Title: Sbds – Ribosome maturation protein SBDS in Mus musculus (entries 1 to 183 of 367)

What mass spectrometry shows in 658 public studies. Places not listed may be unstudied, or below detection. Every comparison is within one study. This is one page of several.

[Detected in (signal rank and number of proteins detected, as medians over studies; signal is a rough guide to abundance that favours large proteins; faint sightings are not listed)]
peripheral nerve [rank 160 of 2900 (1 study)]
nucleus pulposus [rank 290 of 4300 (1 study)]
MH22a cells [rank 390 of 6300 (1 study)]
intestinal crypts [rank 350 of 4100 (1 study)]
Pfa1 cells [rank 380 of 4100 (1 study)]
cortical astrocytes [rank 520 of 6500 (1 study)]
lung fibroblasts [rank 610 of 7100 (1 study)]
B16-F10 cells [rank 710 of 7400 (1 study)]
kidney glomerulus [rank 810 of 8800 (1 study)]
spleen B cells [rank 680 of 5900 (2 studies, 500 to 860)]
small cell lung cancer cells [rank 680 of 5700 (1 study)]
lymph node T cells [rank 750 of 7000 (1 study)]
midbrain [rank 660 of 5100 (1 study)]
glomeruli [rank 940 of 9700 (1 study)]
N9 microglia [rank 770 of 6300 (1 study)]
liver sinusoidal endothelial cells [rank 800 of 6500 (1 study)]
pancreatic ductal adenocarcinoma xenograft (Homo sapiens with Mus musculus) [rank 530 of 2800 (1 study)]
inhibitory forebrain neurons [rank 620 of 3800 (1 study)]
NSC-34 cells [rank 800 of 6300 (1 study)]
cortex [rank 880 of 6700 (1 study)]
GT1-7 cells [rank 710 of 3700 (1 study)]
microglia [rank 890 of 5600 (10 studies, middle half 670 to 1100)]
late 2-cell embryo [rank 860 of 5200 (2 studies, 750 to 970)]
visceral adipose tissue [rank 950 of 6300 (2 studies, 750 to 1200)]
E0771 cells [rank 930 of 6000 (1 study)]
late 1-cell embryo [rank 870 of 5200 (2 studies, 720 to 1000)]
neuroblastoma tumor [rank 1100 of 8200 (2 studies, 900 to 1300)]
spinal cord macrophages [rank 1100 of 8400 (1 study)]
cultured microglia [rank 1100 of 7000 (1 study)]
C2C12 cells [rank 980 of 6100 (2 studies, 910 to 1000)]
MII oocytes [rank 910 of 5200 (3 studies, 700 to 980)]
lens fiber cells [rank 610 of 2300 (1 study)]
B cells [rank 1000 of 6000 (3 studies, 910 to 1600)]
tenocytes [rank 1100 of 6200 (1 study)]
glomerular endothelial cells [rank 860 of 4000 (1 study)]
CD8+ T cells [rank 1100 of 6600 (13 studies, middle half 960 to 1400)]
thymus [rank 1200 of 7800 (3 studies, 1100 to 1500)]
lens [rank 770 of 3100 (2 studies, 630 to 910)]
marginal zone B cells [rank 980 of 4900 (1 study)]
pluripotent stem cells [rank 1200 of 7000 (1 study)]
splenic marginal zone B cells [rank 980 of 4900 (1 study)]
spinal cord stem cell cultures [rank 990 of 4900 (1 study)]
splenic red pulp macrophages [rank 1100 of 6400 (1 study)]
LM3 cells [rank 1100 of 5800 (1 study)]
muscle stem cells [rank 1100 of 5900 (2 studies)]
round spermatids [rank 1100 of 6100 (2 studies, 1000 to 1200)]
blood myeloid cells [rank 1100 of 6000 (1 study)]
pancreatic cancer organoids [rank 1000 of 5100 (1 study)]
paw skin [rank 1200 of 6900 (2 studies, 1100 to 1300)]
embryo [rank 1100 of 5400 (2 studies, 730 to 1400)]
γδT17 cells [rank 1200 of 6100 (1 study)]
large intestine [rank 1300 of 7300 (1 study)]
bone marrow [rank 1200 of 6200 (3 studies, 1100 to 1200)]
bone marrow-derived macrophages [rank 1200 of 6100 (9 studies, middle half 1100 to 1700)]
bone marrow inflammatory monocytes [rank 1300 of 6700 (1 study)]
activated splenocytes [rank 1100 of 5000 (1 study)]
gonadal adipose tissue [rank 1200 of 6400 (1 study)]
CD4+ T cells [rank 1200 of 6100 (9 studies, middle half 1100 to 1300)]
naive CD8+ T cells [rank 1100 of 4700 (2 studies, 920 to 1200)]
sciatic nerve [rank 1100 of 5500 (6 studies, 250 to 1900)]
spleen [rank 1300 of 6300 (12 studies, middle half 1100 to 1400)]
intestinal epithelial cells [rank 1400 of 7300 (1 study)]
ovary [rank 1300 of 6900 (2 studies, 1300 to 1400)]
blood progenitor cells [rank 1500 of 8300 (1 study)]
podocytes [rank 1200 of 5500 (2 studies)]
3T3-L1 adipocytes [rank 880 of 3000 (1 study)]
fibroblasts [rank 1300 of 6400 (2 studies, 960 to 1600)]
B16 cells [rank 1200 of 5600 (1 study)]
peritoneal macrophages [rank 1300 of 6800 (1 study)]
thoracic aorta [rank 1400 of 7900 (1 study)]
T-cell blasts [rank 1100 of 4100 (1 study)]
epididymal white adipose tissue [rank 1100 of 4800 (5 studies, 800 to 1600)]
heart left ventricle [rank 1100 of 4600 (4 studies, 880 to 1700)]
LLC cells [rank 1200 of 5500 (1 study)]
forebrain [rank 1400 of 7600 (1 study)]
natural killer cells [rank 1100 of 4600 (2 studies, 880 to 1400)]
testis [rank 1200 of 5200 (9 studies, middle half 970 to 2000)]
peritoneal mast cells [rank 1100 of 4700 (1 study)]
morula [rank 960 of 3300 (3 studies, 840 to 1400)]
preMegE bone marrow progenitors [rank 1100 of 4200 (1 study)]
ML-1 cells [rank 1400 of 7000 (1 study)]
Neuro-2a cells [rank 1200 of 5200 (4 studies, 690 to 2400)]
embryonic fibroblasts [rank 1200 of 5000 (25 studies, middle half 1000 to 1400)]
forebrain excitatory neurons [rank 1200 of 4700 (1 study)]
hematopoietic progenitor cells [rank 1400 of 6600 (1 study)]
lung [rank 1300 of 5700 (19 studies, middle half 850 to 1600)]
lung adenocarcinoma cells [rank 1300 of 5500 (1 study)]
embryonic stem cells [rank 1200 of 5000 (25 studies, middle half 780 to 1400)]
cardiomyocytes [rank 1300 of 5800 (2 studies, 1000 to 1600)]
skin fibroblasts [rank 1300 of 5400 (1 study)]
iKras PDAC cells [rank 1200 of 5100 (1 study)]
leukemia stem cells [rank 1300 of 6100 (2 studies, 700 to 2000)]
subcutaneous adipose tissue [rank 1400 of 6200 (2 studies, 830 to 1900)]
embryo head [rank 1500 of 7400 (1 study)]
bone marrow pro/pre-B cells [rank 1100 of 4200 (1 study)]
Pfa1 embryonic fibroblasts [rank 770 of 1900 (1 study)]
activated B cells [rank 1600 of 7800 (2 studies, 1200 to 1900)]
C2C12 myotubes [rank 1100 of 3800 (3 studies, 530 to 3200)]
MEF cells [rank 1300 of 5100 (1 study)]
dorsal root ganglion [rank 1600 of 7900 (3 studies, 520 to 1600)]
Y1 cells [rank 1100 of 3400 (1 study)]
immortalized bone marrow-derived macrophages [rank 1200 of 4400 (5 studies, 910 to 2100)]
diaphragm [rank 1400 of 6100 (1 study)]
pancreas [rank 1500 of 7000 (3 studies, 1400 to 1700)]
colon (Mus musculus with Citrobacter rodentium) [rank 1300 of 4700 (1 study)]
glomerulus [rank 1300 of 5100 (4 studies, 660 to 1500)]
preCFU-E bone marrow progenitors [rank 1200 of 4400 (1 study)]
alveolar type 2 cells [rank 1100 of 3700 (1 study)]
peritoneal exudate cells [rank 1300 of 4700 (1 study)]
pancreatic cancer cells [rank 1600 of 7100 (1 study)]
pericytes [rank 1300 of 5000 (1 study)]
RAW264.7 cells [rank 1300 of 5300 (3 studies, 1200 to 1600)]
BV-2 cells [rank 1200 of 4300 (4 studies, 1100 to 1500)]
naive CD4+ T cells [rank 1100 of 3500 (4 studies, 840 to 1600)]
blastocyst [rank 1200 of 4300 (4 studies, 1000 to 1800)]
oocytes and preimplantation embryos [rank 960 of 2600 (1 study)]
CLU177 cells [rank 1200 of 4100 (1 study)]
T cells [rank 1300 of 5100 (4 studies, 610 to 1700)]
neural stem cells [rank 1100 of 3600 (4 studies, 680 to 1800)]
adipose tissue [rank 1500 of 6500 (1 study)]
mesangial cells [rank 1100 of 3500 (1 study)]
posterior presomitic mesoderm [rank 1700 of 7400 (1 study)]
stomach [rank 1700 of 7700 (3 studies, 1400 to 2100)]
left atrium [rank 1400 of 5300 (2 studies, 1300 to 1600)]
8-cell embryo [rank 960 of 2400 (3 studies, 830 to 970)]
BMA3.1A7 cells [rank 1500 of 5500 (1 study)]
distal colon [rank 1500 of 6000 (1 study)]
neocortex [rank 1400 of 5100 (1 study)]
immortalized macrophages [rank 1200 of 3400 (2 studies, 1000 to 1300)]
pancreatic epithelial cells [rank 1500 of 5400 (1 study)]
right atrium [rank 1500 of 5500 (2 studies, 1300 to 1700)]
4-cell embryo [rank 910 of 2000 (3 studies, 830 to 920)]
bone marrow monocytes [rank 1300 of 4100 (1 study)]
submandibular gland [rank 1200 of 3900 (1 study)]
NIH-3T3 cells [rank 1500 of 5300 (6 studies, 220 to 3800)]
sublingual gland [rank 1300 of 3900 (1 study)]
CT26 cells [rank 930 of 2100 (1 study)]
colon [rank 1200 of 3300 (12 studies, middle half 1000 to 1600)]
AML12 cells [rank 1500 of 5600 (2 studies)]
IMG microglial cells [rank 1800 of 7700 (2 studies, 1700 to 1900)]
gastruloids [rank 1500 of 5000 (1 study)]
thalamus [rank 1900 of 8800 (1 study)]
1-cell embryo [rank 920 of 2000 (2 studies, 820 to 1000)]
intestinal organoids [rank 1500 of 5300 (2 studies)]
hepatoma cells [rank 1900 of 8600 (1 study)]
germinal vesicle oocytes [rank 1300 of 3800 (2 studies, 940 to 1600)]
liver endothelial cells [rank 1300 of 4100 (1 study)]
kidney tubules [rank 1600 of 6100 (2 studies, 1400 to 1800)]
gonadal white adipocytes [rank 1800 of 7600 (1 study)]
cultured hippocampal neurons [rank 1400 of 4400 (1 study)]
lung neutrophils [rank 1300 of 4000 (2 studies, 850 to 1800)]
metaphase II oocytes [rank 850 of 1600 (1 study)]
proximal colon [rank 1600 of 5900 (1 study)]
Th17 cells [rank 1400 of 4600 (2 studies, 940 to 1900)]
cytotoxic T cells [rank 1700 of 6600 (5 studies, 1300 to 1900)]
somites [rank 1900 of 7500 (1 study)]
Hoxb8-derived macrophages [rank 1500 of 5100 (2 studies, 1000 to 2100)]
reticulocytes [rank 960 of 2000 (1 study)]
mammary tumor cells [rank 1100 of 2800 (2 studies, 970 to 1300)]
hepatocytes [rank 1800 of 6600 (3 studies, 1100 to 4000)]
anterior presomitic mesoderm [rank 1900 of 7500 (1 study)]
bone marrow-derived dendritic cells [rank 1200 of 2900 (2 studies, 900 to 1400)]
AML cells [rank 1600 of 5600 (1 study)]
cecum [rank 1400 of 4200 (1 study)]
Hepa 1-6 cells [rank 1700 of 6100 (2 studies, 420 to 3000)]
liver [rank 1500 of 4800 (85 studies, middle half 1200 to 1800)]
spinal cord neural stem cells [rank 1600 of 5400 (1 study)]
alveolar macrophages [rank 1400 of 4000 (1 study)]
neural retina [rank 1700 of 6200 (2 studies, 1500 to 2000)]
cardiac outflow tract [rank 1700 of 6200 (1 study)]
kidney [rank 1700 of 5700 (21 studies, middle half 1500 to 1900)]
2-cell embryo [rank 950 of 1800 (2 studies, 890 to 1000)]
retinal progenitor cells [rank 1500 of 4700 (1 study)]
induced regulatory T cells [rank 1400 of 3800 (1 study)]
blood basophils [rank 1300 of 3700 (1 study)]
ileum [rank 1700 of 6100 (1 study)]
KPK cells [rank 1400 of 3700 (1 study)]
lung tumor-derived cells [rank 960 of 1800 (1 study)]
mIMCD-3 cells [rank 1600 of 5100 (2 studies, 1100 to 2100)]
MPC3 cells [rank 1100 of 2500 (1 study)]
granulosa cells [rank 1300 of 3200 (1 study)]
spermatogonia [rank 1800 of 5900 (2 studies, 1400 to 2100)]
head [rank 1700 of 5800 (1 study)]